Title: H2A-IX, Histone H2A.J, Gallus gallus

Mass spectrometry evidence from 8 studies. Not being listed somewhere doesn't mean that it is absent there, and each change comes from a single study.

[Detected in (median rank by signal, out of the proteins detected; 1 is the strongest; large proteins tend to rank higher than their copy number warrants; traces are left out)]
brain: no. 3 of 6300 (1 study)
DT40 cells: no. 7 of 4100 (1 study)
skeletal muscle: no. 50 of 1000 (1 study)
liver: no. 230 of 3300 (2 studies, 15 to 440)
upper beak epithelium: no. 290 of 1500 (1 study)
egg tooth: no. 460 of 1400 (1 study)
midbrain: no. 1100 of 5800 (1 study)
bursa of Fabricius (Gallus gallus with Reticuloendotheliosis virus): no. 2500 of 5600 (1 study)

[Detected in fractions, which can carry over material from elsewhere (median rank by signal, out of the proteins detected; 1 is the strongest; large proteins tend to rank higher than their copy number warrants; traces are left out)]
DT40 cells, chromatin: no. 2 of 4200 (1 study)

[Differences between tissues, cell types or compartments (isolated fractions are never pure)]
migrasomes (trypsin) vs cell body [Gallus gallus embryo cells]: 2x lower (n=2)